Protein content of human induced pluripotent stem cells (hi12 line) (1 to 434 of 9559)

The hi12 line was reprogrammed from human foreskin fibroblasts with a non-integrating plasmid. The cells were grown on laminin-521 in a defined medium. Whole-cell lysates of the undifferentiated cells were profiled.

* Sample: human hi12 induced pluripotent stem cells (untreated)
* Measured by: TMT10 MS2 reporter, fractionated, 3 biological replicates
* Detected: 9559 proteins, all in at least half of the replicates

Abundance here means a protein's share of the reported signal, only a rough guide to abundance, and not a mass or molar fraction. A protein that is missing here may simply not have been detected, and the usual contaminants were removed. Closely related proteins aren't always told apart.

HSP90AB1 (Heat shock protein HSP 90-beta): 0.36%; ACTB (Actin, cytoplasmic 1): 0.34%; FLNA (Filamin-A): 0.27%; DYNC1H1 (Cytoplasmic dynein 1 heavy chain 1): 0.27%; EEF2 (Elongation factor 2): 0.24%; GAPDH (Glyceraldehyde-3-phosphate dehydrogenase): 0.23%; PRKDC (DNA-dependent protein kinase catalytic subunit): 0.23%; HSPA8 (Heat shock cognate 71 kDa protein): 0.23%; EEF1A1/EEF1A1P5 (Elongation factor 1-alpha 1): 0.22%; TUBA1B (Tubulin alpha-1B chain): 0.21%; NCL (Nucleolin): 0.21%; HSPD1 (60 kDa heat shock protein, mitochondrial): 0.21%; MACF1 (Microtubule actin crosslinking factor 1): 0.2%; MYH9 (Myosin-9): 0.19%; FASN (Fatty acid synthase): 0.19%; RANBP2 (E3 SUMO-protein ligase RanBP2): 0.18%; VCL (Vinculin): 0.18%; MDN1 (Midasin): 0.17%; MKI67 (Proliferation marker protein Ki-67): 0.17%.
SPTBN1 (Spectrin beta chain, non-erythrocytic 1): 0.17%; TUBB2B (Tubulin beta-2B chain): 0.17%; SPTAN1 (Spectrin alpha chain, non-erythrocytic 1): 0.16%; ENO1 (Alpha-enolase): 0.16%; PKM (Pyruvate kinase PKM): 0.15%; PLEC (Plectin): 0.15%; PARP1 (Poly [ADP-ribose] polymerase 1): 0.15%; MYH10 (Myosin-10): 0.15%; HSPA4 (Heat shock 70 kDa protein 4): 0.15%; HSP90AA1 (Heat shock protein HSP 90-alpha): 0.15%; FLNB (Filamin-B): 0.14%; VCP (Transitional endoplasmic reticulum ATPase): 0.14%; HNRNPU (Heterogeneous nuclear ribonucleoprotein U): 0.14%; HSPA9 (Stress-70 protein, mitochondrial): 0.14%; STIP1 (Stress-induced-phosphoprotein 1): 0.14%; TOP2A (DNA topoisomerase 2-alpha): 0.14%; EPRS1 (Bifunctional glutamate/proline--tRNA ligase): 0.13%; HNRNPM (Heterogeneous nuclear ribonucleoprotein M): 0.13%; HSP90B1 (Endoplasmin): 0.13%.
CLTC (Clathrin heavy chain 1): 0.13%; UBR4 (E3 ubiquitin-protein ligase UBR4): 0.13%; TKT (Transketolase): 0.12%; NPM1 (Nucleophosmin): 0.12%; EIF4A1 (Eukaryotic initiation factor 4A-I): 0.12%; TLN1 (Talin-1): 0.12%; PPIA (Peptidyl-prolyl cis-trans isomerase A): 0.12%; NASP (Nuclear autoantigenic sperm protein): 0.12%; TPR (Nucleoprotein TPR): 0.12%; CCT8 (T-complex protein 1 subunit theta): 0.12%; CKAP5 (Cytoskeleton-associated protein 5): 0.12%; IQGAP1 (Ras GTPase-activating-like protein IQGAP1): 0.12%; XRCC5 (X-ray repair cross-complementing protein 5): 0.12%; LDHB (L-lactate dehydrogenase B chain): 0.12%; L1TD1 (LINE-1 type transposase domain-containing protein 1): 0.11%; CCT5 (T-complex protein 1 subunit epsilon): 0.11%; PRPF8 (Pre-mRNA-processing-splicing factor 8): 0.11%; RRBP1 (Ribosome-binding protein 1): 0.11%; EIF3A (Eukaryotic translation initiation factor 3 subunit A): 0.11%.
H2BC4 (Histone H2B type 1-C/E/F/G/I): 0.11%; UGP2 (UTP--glucose-1-phosphate uridylyltransferase): 0.11%; HSPA5 (Endoplasmic reticulum chaperone BiP): 0.11%; PDIA3 (Protein disulfide-isomerase A3): 0.11%; GCN1 (Stalled ribosome sensor GCN1): 0.11%; PDIA4 (Protein disulfide-isomerase A4): 0.1%; AARS1 (Alanine--tRNA ligase, cytoplasmic): 0.1%; LRPPRC (Leucine-rich PPR motif-containing protein, mitochondrial): 0.1%; ATP5F1A (ATP synthase F(1) complex subunit alpha, mitochondrial): 0.1%; XRCC6 (X-ray repair cross-complementing protein 6): 0.1%; PRDX1 (Peroxiredoxin-1): 0.1%; DNMT3B (DNA (cytosine-5)-methyltransferase 3B): 0.1%; ILF3 (Interleukin enhancer-binding factor 3): 0.1%; USP9X (Ubiquitin carboxyl-terminal hydrolase 9X): 0.1%; PFN1 (Profilin-1): 0.1%; HNRNPA2B1 (Heterogeneous nuclear ribonucleoproteins A2/B1): 0.1%; PABPC1/PABPC3 (Polyadenylate-binding protein 1): 0.1%; YWHAE (14-3-3 protein epsilon): 0.099%; SNRNP200 (U5 small nuclear ribonucleoprotein 200 kDa helicase): 0.099%.
DHX9 (ATP-dependent RNA helicase A): 0.099%; YWHAZ (14-3-3 protein zeta/delta): 0.099%; H4C1 (Histone H4): 0.098%; SYNE2 (Nesprin-2): 0.097%; MAP1B (Microtubule-associated protein 1B): 0.097%; MAP4 (Microtubule-associated protein): 0.096%; CHD4 (Chromodomain-helicase-DNA-binding protein 4): 0.094%; TRIM28 (Transcription intermediary factor 1-beta): 0.094%; DPYSL2 (Dihydropyrimidinase-related protein 2): 0.093%; PHGDH (D-3-phosphoglycerate dehydrogenase): 0.093%; NUMA1 (Nuclear mitotic apparatus protein 1): 0.093%; PGK1 (Phosphoglycerate kinase 1): 0.093%; HNRNPL (Heterogeneous nuclear ribonucleoprotein L): 0.092%; FLNC (Filamin-C): 0.092%; RPS2 (Small ribosomal subunit protein uS5): 0.092%; LMNB1 (Lamin-B1): 0.092%; DST (Dystonin): 0.092%; ATIC (Bifunctional purine biosynthesis protein ATIC): 0.092%; MATR3 (Matrin-3): 0.091%.
CSE1L (Exportin-2): 0.09%; MTHFD1 (C-1-tetrahydrofolate synthase, cytoplasmic): 0.09%; IDH1 (Isocitrate dehydrogenase [NADP] cytoplasmic): 0.09%; MSH6 (DNA mismatch repair protein Msh6): 0.088%; CCT2 (T-complex protein 1 subunit beta): 0.088%; DSP (Desmoplakin): 0.088%; CCT6A (T-complex protein 1 subunit zeta): 0.088%; FKBP4 (Peptidyl-prolyl cis-trans isomerase FKBP4): 0.088%; CFL1 (Cofilin-1): 0.087%; HK1 (Hexokinase-1): 0.086%; CALR (Calreticulin): 0.086%; HNRNPK (Heterogeneous nuclear ribonucleoprotein K): 0.086%; ACTN4 (Alpha-actinin-4): 0.086%; AKAP12 (A-kinase anchor protein 12): 0.086%; SMC1A (Structural maintenance of chromosomes protein 1A): 0.086%; LARS1 (Leucine--tRNA ligase, cytoplasmic): 0.085%; PRRC2C (Protein PRRC2C): 0.085%; ACACA (Acetyl-CoA carboxylase 1): 0.085%; SMC3 (Structural maintenance of chromosomes protein 3): 0.085%.
TCP1 (T-complex protein 1 subunit alpha): 0.085%; CAD (Multifunctional protein CAD): 0.084%; GDI2 (Rab GDP dissociation inhibitor beta): 0.084%; EZR (Ezrin): 0.084%; GTF2I (General transcription factor II-I): 0.084%; DDX5 (Probable ATP-dependent RNA helicase DDX5): 0.083%; GSTP1 (Glutathione S-transferase P): 0.083%; SMC2 (Structural maintenance of chromosomes protein 2): 0.083%; HUWE1 (E3 ubiquitin-protein ligase HUWE1): 0.083%; HNRNPA1/HNRNPA1L2/HNRNPA1L3 (Heterogeneous nuclear ribonucleoprotein A1): 0.082%; PSIP1 (PC4 and SFRS1-interacting protein): 0.082%; AASS (Alpha-aminoadipic semialdehyde synthase, mitochondrial): 0.081%; SND1 (Staphylococcal nuclease domain-containing protein 1): 0.081%; CAND1 (Cullin-associated NEDD8-dissociated protein 1): 0.081%; HNRNPC (Heterogeneous nuclear ribonucleoproteins C1/C2): 0.08%; RPS4X (Small ribosomal subunit protein eS4, X isoform): 0.079%; CCT7 (T-complex protein 1 subunit eta): 0.079%; MCM3 (DNA replication licensing factor MCM3): 0.079%; PAICS (Bifunctional phosphoribosylaminoimidazole carboxylase/phosphoribosylaminoimidazole succinocarboxamide synthetase): 0.079%.
IGF2BP1 (Insulin-like growth factor 2 mRNA-binding protein 1): 0.079%; BPTF (Nucleosome-remodeling factor subunit BPTF): 0.079%; RPS3A (Small ribosomal subunit protein eS1): 0.079%; MSN (Moesin): 0.079%; FSCN1 (Fascin): 0.079%; EIF4G1 (Eukaryotic translation initiation factor 4 gamma 1): 0.079%; DDX21 (Nucleolar RNA helicase 2): 0.077%; TARS1 (Threonine--tRNA ligase 1, cytoplasmic): 0.077%; UTRN (Utrophin): 0.077%; SMARCA5 (SWI/SNF-related matrix-associated actin-dependent regulator of chromatin subfamily A member 5): 0.077%; CENPF (Centromere protein F): 0.076%; RPL3 (Large ribosomal subunit protein uL3): 0.076%; CCT3 (T-complex protein 1 subunit gamma): 0.076%; SUPT16H (FACT complex subunit SPT16): 0.076%; IGF2R (Cation-independent mannose-6-phosphate receptor): 0.076%; TCOF1 (Treacle protein): 0.075%; IARS1 (Isoleucine--tRNA ligase, cytoplasmic): 0.075%; DPYSL3 (Dihydropyrimidinase-related protein 3): 0.075%; PRDX6 (Peroxiredoxin-6): 0.075%.
GOLGB1 (Golgin subfamily B member 1): 0.075%; PDCD11 (Protein RRP5 homolog): 0.075%; SSB (Lupus La protein): 0.074%; MSH2 (DNA mismatch repair protein Msh2): 0.074%; UBA1 (Ubiquitin-like modifier-activating enzyme 1): 0.074%; CANX (Calnexin): 0.073%; MTREX (Exosome RNA helicase MTR4): 0.073%; ALDOA (Fructose-bisphosphate aldolase A): 0.073%; HDLBP (Vigilin): 0.073%; NONO (Non-POU domain-containing octamer-binding protein): 0.072%; NES (Nestin): 0.072%; TPI1 (Triosephosphate isomerase): 0.072%; RCC2 (Protein RCC2): 0.072%; ACLY (ATP-citrate synthase): 0.072%; IPO5 (Importin-5): 0.071%; ATP5F1B (ATP synthase F(1) complex subunit beta, mitochondrial): 0.071%; RACK1 (Small ribosomal subunit protein RACK1): 0.071%; RPL4 (Large ribosomal subunit protein uL4): 0.07%; YARS1 (Tyrosine--tRNA ligase, cytoplasmic): 0.07%.
KRT8 (Keratin, type II cytoskeletal 8): 0.07%; GART (Trifunctional purine biosynthetic protein adenosine-3): 0.07%; EIF5B (Eukaryotic translation initiation factor 5B): 0.07%; SYNCRIP (Heterogeneous nuclear ribonucleoprotein Q): 0.069%; KTN1 (Kinectin): 0.069%; H1-5 (Histone H1.5): 0.069%; DHX15 (ATP-dependent RNA helicase DHX15): 0.069%; DDX3X (RNA helicase): 0.068%; UCHL1 (Ubiquitin carboxyl-terminal hydrolase isozyme L1): 0.068%; MCM6 (DNA replication licensing factor MCM6): 0.068%; LAMA5 (Laminin subunit alpha-5): 0.068%; RPL5 (Large ribosomal subunit protein uL18): 0.068%; HNRNPA3 (Heterogeneous nuclear ribonucleoprotein A3): 0.068%; HNRNPH1 (Heterogeneous nuclear ribonucleoprotein H): 0.067%; SMC4 (Structural maintenance of chromosomes protein 4): 0.067%; UTP20 (Small subunit processome component 20 homolog): 0.067%; SFPQ (Splicing factor, proline- and glutamine-rich): 0.067%; LRP1 (Prolow-density lipoprotein receptor-related protein 1): 0.067%; ADAR (Double-stranded RNA-specific adenosine deaminase): 0.067%.
DDB1 (DNA damage-binding protein 1): 0.067%; RPS27A (Ubiquitin-ribosomal protein eS31 fusion protein): 0.066%; ATP1A1 (Sodium/potassium-transporting ATPase subunit alpha-1): 0.066%; AFDN (Afadin): 0.066%; CCT4 (T-complex protein 1 subunit delta): 0.065%; KPNB1 (Importin subunit beta-1): 0.065%; GPI (Glucose-6-phosphate isomerase): 0.065%; MCM5 (DNA replication licensing factor MCM5): 0.064%; FUBP1 (Far upstream element-binding protein 1): 0.064%; PTBP1 (Polypyrimidine tract-binding protein 1): 0.064%; CGN (Cingulin): 0.064%; NAA15 (N-alpha-acetyltransferase 15, NatA auxiliary subunit): 0.064%; COPA (Coatomer subunit alpha): 0.064%; HYOU1 (Hypoxia up-regulated protein 1): 0.064%; PSAT1 (Phosphoserine aminotransferase): 0.064%; NUDC (Nuclear migration protein nudC): 0.063%; AHCY (Adenosylhomocysteinase): 0.063%; RIF1 (Telomere-associated protein RIF1): 0.063%; DDX46 (Probable ATP-dependent RNA helicase DDX46): 0.063%.
PA2G4 (Proliferation-associated protein 2G4): 0.063%; EFTUD2 (116 kDa U5 small nuclear ribonucleoprotein component): 0.062%; GFPT1 (Glutamine--fructose-6-phosphate aminotransferase [isomerizing] 1): 0.062%; CAP1 (Adenylyl cyclase-associated protein 1): 0.062%; P4HB (Protein disulfide-isomerase): 0.062%; H3C15 (Histone H3.2): 0.061%; KIF5B (Kinesin-1 heavy chain): 0.061%; CSDE1 (Cold shock domain-containing protein E1): 0.061%; PLS3 (Plastin-3): 0.061%; CNOT1 (CCR4-NOT transcription complex subunit 1): 0.061%; SF3B1 (Splicing factor 3B subunit 1): 0.061%; HEATR1 (HEAT repeat-containing protein 1): 0.061%; SMARCA4 (SWI/SNF-related matrix-associated actin-dependent regulator of chromatin subfamily A member 4): 0.061%; WDHD1 (WD repeat and HMG-box DNA-binding protein 1): 0.061%; PSMD1 (26S proteasome non-ATPase regulatory subunit 1): 0.061%; DNMT1 (DNA (cytosine-5)-methyltransferase 1): 0.06%; TOP2B (DNA topoisomerase 2-beta): 0.06%; PDCD6IP (Programmed cell death 6-interacting protein): 0.06%; EIF3B (Eukaryotic translation initiation factor 3 subunit B): 0.059%.
ECPAS (Proteasome adapter and scaffold protein ECM29): 0.059%; XPO1 (Exportin-1): 0.058%; ATP2A2 (Sarcoplasmic/endoplasmic reticulum calcium ATPase 2): 0.058%; TALDO1 (Transaldolase): 0.058%; CTNNA1 (Catenin alpha-1): 0.057%; SMARCC1 (SWI/SNF complex subunit SMARCC1): 0.057%; HSD17B4 (Peroxisomal multifunctional enzyme type 2): 0.057%; RBMX (RNA-binding motif protein, X chromosome): 0.057%; EPB41L2 (Band 4.1-like protein 2): 0.057%; PGAM1 (Phosphoglycerate mutase 1): 0.057%; PSMD3 (26S proteasome non-ATPase regulatory subunit 3): 0.057%; SMCHD1 (Structural maintenance of chromosomes flexible hinge domain-containing protein 1): 0.056%; ST13/ST13P5/ST13P4 (Hsc70-interacting protein): 0.056%; MCM4 (DNA replication licensing factor MCM4): 0.056%; MCM7 (DNA replication licensing factor MCM7): 0.056%; HCFC1 (Host cell factor 1): 0.056%; HADHA (Trifunctional enzyme subunit alpha, mitochondrial): 0.056%; KRT18 (Keratin, type I cytoskeletal 18): 0.056%; AFM (Afamin): 0.056%.
SHMT2 (Serine hydroxymethyltransferase, mitochondrial): 0.056%; NOLC1 (Nucleolar and coiled-body phosphoprotein 1): 0.056%; VARS1 (Valine--tRNA ligase): 0.056%; SRRM2 (Serine/arginine repetitive matrix protein 2): 0.056%; THRAP3 (Thyroid hormone receptor-associated protein 3): 0.055%; GLG1 (Golgi apparatus protein 1): 0.055%; LAMC1 (Laminin subunit gamma-1): 0.055%; TNKS1BP1 (182 kDa tankyrase-1-binding protein): 0.055%; ABCF1 (ATP-binding cassette sub-family F member 1): 0.055%; KHSRP (Far upstream element-binding protein 2): 0.055%; PIK3C2A (Phosphatidylinositol 4-phosphate 3-kinase C2 domain-containing subunit alpha): 0.055%; TUFM (Elongation factor Tu, mitochondrial): 0.055%; PPIB (Peptidyl-prolyl cis-trans isomerase B): 0.055%; SON (Protein SON): 0.055%; RPL7 (Large ribosomal subunit protein uL30): 0.055%; RTCB (RNA-splicing ligase RtcB homolog): 0.054%; PCBP1 (Poly(rC)-binding protein 1): 0.054%; ZNF462 (Zinc finger protein 462): 0.054%; NUP93 (Nuclear pore complex protein Nup93): 0.054%.
PFAS (Phosphoribosylformylglycinamidine synthase): 0.054%; PGD (6-phosphogluconate dehydrogenase, decarboxylating): 0.054%; UBA2 (SUMO-activating enzyme subunit 2): 0.054%; DDX1 (ATP-dependent RNA helicase DDX1): 0.054%; USO1 (General vesicular transport factor p115): 0.054%; PSMC2 (26S proteasome regulatory subunit 7): 0.054%; RAD50 (DNA repair protein RAD50): 0.054%; UPF1 (Regulator of nonsense transcripts 1): 0.054%; SERBP1 (SERPINE1 mRNA-binding protein 1): 0.054%; ZNF638 (Zinc finger protein 638): 0.053%; TJP1 (Zona occludens protein 1): 0.053%; HECTD1 (E3 ubiquitin-protein ligase HECTD1): 0.053%; SAFB (Scaffold attachment factor B1): 0.053%; RNF213 (E3 ubiquitin-protein ligase RNF213): 0.053%; POLR2A (DNA-directed RNA polymerase II subunit RPB1): 0.053%; NME2/NME2P1 (Nucleoside diphosphate kinase B): 0.053%; UBTF (Nucleolar transcription factor 1): 0.053%; WDR1 (WD repeat-containing protein 1): 0.052%; IMMT (MICOS complex subunit MIC60): 0.052%.
MDH1 (Malate dehydrogenase, cytoplasmic): 0.052%; TPP2 (Tripeptidyl-peptidase 2): 0.052%; IQGAP2 (Ras GTPase-activating-like protein IQGAP2): 0.052%; CAPRIN1 (Caprin-1): 0.052%; MCM2 (DNA replication licensing factor MCM2): 0.052%; GMPS (GMP synthase [glutamine-hydrolyzing]): 0.052%; RPS3 (Small ribosomal subunit protein uS3): 0.052%; RPN1 (Dolichyl-diphosphooligosaccharide--protein glycosyltransferase subunit 1): 0.051%; UBR5 (E3 ubiquitin-protein ligase UBR5): 0.051%; LARP1 (La-related protein 1): 0.051%; IGF2BP3 (Insulin-like growth factor 2 mRNA-binding protein 3): 0.051%; VIM (Vimentin): 0.051%; PPP1R12A (Protein phosphatase 1 regulatory subunit 12A): 0.051%; RPSA (Small ribosomal subunit protein uS2): 0.051%; NLRP2 (NACHT, LRR and PYD domains-containing protein 2): 0.051%; SLC25A5 (ADP/ATP translocase 2): 0.051%; ZMYM2 (Zinc finger MYM-type protein 2): 0.051%; LAMB2 (Laminin subunit beta-2): 0.05%; MDH2 (Malate dehydrogenase, mitochondrial): 0.05%.
ANXA6 (Annexin A6): 0.05%; LUZP1 (Leucine zipper protein 1): 0.05%; SERPINH1 (Serpin H1): 0.05%; UBAP2L (Ubiquitin-associated protein 2-like): 0.05%; KIF11 (Kinesin-like protein KIF11): 0.05%; RPL6 (Large ribosomal subunit protein eL6): 0.05%; ACTN1 (Alpha-actinin-1): 0.05%; HSPH1 (Heat shock protein 105 kDa): 0.05%; LRBA (Lipopolysaccharide-responsive and beige-like anchor protein): 0.05%; RPLP0/RPLP0P6 (Large ribosomal subunit protein uL10): 0.05%; PSMD2 (26S proteasome non-ATPase regulatory subunit 2): 0.05%; DBN1 (Drebrin): 0.05%; SF3B3 (Splicing factor 3B subunit 3): 0.05%; TUBB4B (Tubulin beta-4B chain): 0.05%; GANAB (Neutral alpha-glucosidase AB): 0.05%; HELLS (Lymphoid-specific helicase): 0.05%; GOT2 (Aspartate aminotransferase, mitochondrial): 0.05%; PDS5A (Sister chromatid cohesion protein PDS5 homolog A): 0.049%; DIAPH1 (Protein diaphanous homolog 1): 0.049%.
EEA1 (Early endosome antigen 1): 0.049%; GEMIN5 (Gem-associated protein 5): 0.049%; BAZ1B (Tyrosine-protein kinase BAZ1B): 0.049%; AFG3L2 (Mitochondrial inner membrane m-AAA protease component AFG3L2): 0.049%; ARFGEF1 (Brefeldin A-inhibited guanine nucleotide-exchange protein 1): 0.049%; MARS1 (Methionine--tRNA ligase, cytoplasmic): 0.049%; SRRT (Serrate RNA effector molecule homolog): 0.049%; RPL7A (Large ribosomal subunit protein eL8): 0.049%; HSPA1B/HSPA1A (Heat shock 70 kDa protein 1B): 0.049%; TOP1 (DNA topoisomerase 1): 0.048%; DARS1 (Aspartate--tRNA ligase, cytoplasmic): 0.048%; USP7 (Ubiquitin carboxyl-terminal hydrolase 7): 0.048%; RARS1 (Arginine--tRNA ligase, cytoplasmic): 0.048%; SAE1 (SUMO-activating enzyme subunit 1): 0.048%; HMGCS1 (Hydroxymethylglutaryl-CoA synthase, cytoplasmic): 0.048%; ASCC3 (Activating signal cointegrator 1 complex subunit 3): 0.048%; HNRNPA0 (Heterogeneous nuclear ribonucleoprotein A0): 0.048%; NUP153 (Nuclear pore complex protein Nup153): 0.048%; EEF1G (Elongation factor 1-gamma): 0.047%.
HSPG2 (Basement membrane-specific heparan sulfate proteoglycan core protein): 0.047%; EEF1D (Elongation factor 1-delta): 0.047%; DDX17 (Probable ATP-dependent RNA helicase DDX17): 0.047%; GARS1 (Glycine--tRNA ligase): 0.047%; BOD1L1 (Biorientation of chromosomes in cell division protein 1-like 1): 0.047%; SF3B2 (Splicing factor 3B subunit 2): 0.047%; PSMC3 (26S proteasome regulatory subunit 6A): 0.047%; FERMT2 (Fermitin family homolog 2): 0.047%; YWHAH (14-3-3 protein eta): 0.046%; SART3 (Spliceosome associated factor 3, U4/U6 recycling protein): 0.046%; HMGB1/HMGB1P1 (High mobility group protein B1): 0.046%; QARS1 (Glutamine--tRNA ligase): 0.046%; EIF4G2 (Eukaryotic translation initiation factor 4 gamma 2): 0.046%; CCAR2 (Cell cycle and apoptosis regulator protein 2): 0.046%; TAGLN (Transgelin): 0.046%; ACIN1 (Apoptotic chromatin condensation inducer 1): 0.046%; BIRC6 (Dual E2 ubiquitin-conjugating enzyme/E3 ubiquitin-protein ligase BIRC6): 0.046%; HMMR (Hyaluronan mediated motility receptor): 0.046%; COPB2 (Coatomer subunit beta'): 0.046%.
SF3A1 (Splicing factor 3A subunit 1): 0.046%; ACTC1 (Actin, alpha cardiac muscle 1): 0.046%; VDAC2 (Non-selective voltage-gated ion channel VDAC2): 0.045%; CGNL1 (Cingulin-like protein 1): 0.045%; GTF3C1 (General transcription factor 3C polypeptide 1): 0.045%; IMPDH2 (Inosine-5'-monophosphate dehydrogenase 2): 0.045%; RPS19 (Small ribosomal subunit protein eS19): 0.045%; ROCK1 (Rho-associated protein kinase 1): 0.045%; XRN2 (5'-3' exoribonuclease 2): 0.045%; HNRNPD (Heterogeneous nuclear ribonucleoprotein D0): 0.045%; AKAP9 (A-kinase anchor protein 9): 0.045%; CUL1 (Cullin-1): 0.045%; EIF3C (Eukaryotic translation initiation factor 3 subunit C): 0.045%; TJP2 (Tight junction protein 2): 0.045%; TRAP1 (Heat shock protein 75 kDa, mitochondrial): 0.044%; GPC4 (Glypican-4): 0.044%; PCM1 (Pericentriolar material 1 protein): 0.044%; ANXA2/ANXA2P2 (Annexin A2): 0.044%; LIG3 (DNA ligase 3): 0.044%.
DHX30 (ATP-dependent RNA helicase DHX30): 0.044%; RUVBL2 (RuvB-like 2): 0.044%; CIT (Citron Rho-interacting kinase): 0.044%; TRRAP (Transformation/transcription domain-associated protein): 0.044%; PSMA4 (Proteasome subunit alpha type-4): 0.044%; YWHAQ (14-3-3 protein theta): 0.044%; DDX18 (ATP-dependent RNA helicase DDX18): 0.044%; EPPK1 (Epiplakin): 0.044%; KPNA2 (Importin subunit alpha-1): 0.043%; RPL11 (Large ribosomal subunit protein uL5): 0.043%; CD2AP (CD2-associated protein): 0.043%; SUPT6H (Transcription elongation factor SPT6): 0.043%; NUP98 (Nuclear pore complex protein Nup98-Nup96): 0.043%; DDX39B (Spliceosome RNA helicase DDX39B): 0.043%; RPS18 (Small ribosomal subunit protein uS13): 0.043%; SUPT5H (Transcription elongation factor SPT5): 0.043%; UGGT1 (UDP-glucose:glycoprotein glucosyltransferase 1): 0.043%; NOP58 (Nucleolar protein 58): 0.043%; AP1B1 (AP-1 complex subunit beta-1): 0.043%.
ASNS (Asparagine synthetase [glutamine-hydrolyzing]): 0.043%; LIG1 (DNA ligase 1): 0.043%; VDAC1 (Non-selective voltage-gated ion channel VDAC1): 0.043%; H1-3 (Histone H1.3): 0.043%; SRP72 (Signal recognition particle subunit SRP72): 0.043%; PFKP (ATP-dependent 6-phosphofructokinase, platelet type): 0.043%; PSMC1 (26S proteasome regulatory subunit 4): 0.043%; NUP205 (Nuclear pore complex protein Nup205): 0.043%; NAT10 (RNA cytidine acetyltransferase): 0.043%; JMJD1C (Probable JmjC domain-containing histone demethylation protein 2C): 0.043%; HNRNPR (Heterogeneous nuclear ribonucleoprotein R): 0.042%; BUB1B (Mitotic checkpoint serine/threonine-protein kinase BUB1 beta): 0.042%; EIF4B (Eukaryotic translation initiation factor 4B): 0.042%; TCERG1 (Transcription elongation regulator 1): 0.042%; AHCTF1 (Protein ELYS): 0.042%; RPS11 (Small ribosomal subunit protein uS17): 0.042%; H2AX (Histone H2AX): 0.042%; RUVBL1 (RuvB-like 1): 0.042%; SEPTIN9 (Septin-9): 0.042%.
MIA3 (Transport and Golgi organization protein 1 homolog): 0.042%; PDS5B (Sister chromatid cohesion protein PDS5 homolog B): 0.041%; EIF2A (Eukaryotic translation initiation factor 2A): 0.041%; YBX1 (Y-box-binding protein 1): 0.041%; GOLGA4 (Golgin subfamily A member 4): 0.041%; ALDH18A1 (Delta-1-pyrroline-5-carboxylate synthase): 0.041%; PNN (Pinin): 0.041%; PUF60 (Poly(U)-binding-splicing factor PUF60): 0.041%; ADH5 (Alcohol dehydrogenase class-3): 0.041%; LMNB2 (Lamin-B2): 0.041%; AGRN (Agrin): 0.041%; SSRP1 (FACT complex subunit SSRP1): 0.041%; ERP29 (Endoplasmic reticulum resident protein 29): 0.041%; RRM1 (Ribonucleoside-diphosphate reductase large subunit): 0.041%; CEP170 (Centrosomal protein of 170 kDa): 0.041%; PBRM1 (Protein polybromo-1): 0.041%.

Chaperones (HSP90, HSC70, HSP60), actin, tubulin, glycolytic enzymes and translation elongation factors lead the list. Proliferation markers Ki-67 and topoisomerase 2-alpha also rank high, as expected for fast-dividing pluripotent cells. Values are each protein's share of the total signal, not absolute amounts. Very large proteins such as dynein heavy chain, DNA-PKcs, MACF1 and midasin rank higher than their copy numbers would suggest, because intensity-based ranking tends to favour long proteins.